Title: Oryza sativa BGLU8, Beta-glucosidase 8 [Q75I94]

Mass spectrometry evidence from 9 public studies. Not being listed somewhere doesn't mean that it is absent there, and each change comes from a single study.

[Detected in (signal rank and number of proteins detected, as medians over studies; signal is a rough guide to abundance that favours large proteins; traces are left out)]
• shoot (Oryza sativa with Rhizoctonia solani) [rank 490 of 4300 (1 study)]
• shoot [rank 500 of 4300 (1 study)]
• leaf [rank 1300 of 6800 (6 studies, 640 to 6600)]
• seed [rank 1700 of 6000 (1 study)]
• seedling [rank 1900 of 4200 (1 study)]
• leaf (Oryza sativa with Magnaporthe oryzae) [rank 1400 of 2300 (1 study)]

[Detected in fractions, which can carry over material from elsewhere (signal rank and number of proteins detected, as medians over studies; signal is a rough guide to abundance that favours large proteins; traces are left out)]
• leaf sheath, plasma membrane [rank 9 of 1900 (1 study)]
• leaf, plasma membrane [rank 46 of 2000 (1 study)]
• etiolated seedling, plasma membrane [rank 49 of 1500 (1 study)]
• shoot, extracellular vesicles (Oryza sativa with Rhizoctonia solani) [rank 130 of 3300 (1 study)]
• shoot, extracellular vesicles [rank 160 of 3900 (1 study)]

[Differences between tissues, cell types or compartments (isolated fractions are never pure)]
• seed vs leaf — Oryza sativa — 1.5-fold lower (n=3)